== Probable mannosyltransferase KTR7 (KTR7), Saccharomyces cerevisiae ==

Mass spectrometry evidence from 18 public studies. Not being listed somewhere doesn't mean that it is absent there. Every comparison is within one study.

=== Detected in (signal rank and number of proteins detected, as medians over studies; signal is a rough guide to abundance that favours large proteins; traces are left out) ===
• cultured cells [#2500 of 3800 (8 studies, middle half 2000 to 3000)]

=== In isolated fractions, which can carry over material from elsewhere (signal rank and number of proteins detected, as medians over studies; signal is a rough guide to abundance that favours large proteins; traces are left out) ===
• cultured cells, ER membranes, Rtn1 immunoisolation [#430 of 2300 (1 study)]
• cultured cells, ER membranes, Elo3 immunoisolation [#440 of 2100 (1 study)]
• cultured cells, vacuolar membrane [#740 of 2600 (1 study)]

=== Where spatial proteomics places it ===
• Golgi apparatus [yeast cells]
• golgi apparatus [yeast cells]

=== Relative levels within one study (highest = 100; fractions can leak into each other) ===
• fractions of cultured cells: ER membranes, Rtn1 immunoisolation 100, carbonate-washed membranes 53, crude membranes 22, whole 9

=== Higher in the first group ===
• 2 h recovery vs YPE growth, wild type, in Saccharomyces cerevisiae cells: 1.8× (n=3)
• PMR1 deletion vs wild type, in Saccharomyces cerevisiae cells grown on synthetic minimal glucose medium for 24 h: 1.4× (n=3)

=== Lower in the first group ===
• tunicamycin (4 h) vs untreated, in wild-type Saccharomyces cerevisiae cells grown in SCD medium: 1.6× (n=4)
• tunicamycin (4 h) vs untreated, in rpn4 deletion cells, in wild-type Saccharomyces cerevisiae cells grown in SCD medium: 1.9× (n=4)
• 37 °C for 60 min vs 25 °C, Hsf1-depleted Msn2/4-deleted cells, in Saccharomyces cerevisiae cells: 2.4× (n=3)
• desiccated and rehydrated soluble fraction vs total lysate, in clarified lysate of Saccharomyces cerevisiae BY4742 cells from log-phase culture: 2.3× (n=3)

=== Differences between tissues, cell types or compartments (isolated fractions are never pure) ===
• Elo3-isolated ER membranes vs whole cell lysate, in Saccharomyces cerevisiae cells expressing Elo3 bait grown in SCD complete medium: 18× higher (n=3)
• Rtn1-isolated ER membranes vs whole cell lysate, in Saccharomyces cerevisiae cells expressing Rtn1 bait grown in SCD complete medium: 17× higher (n=3)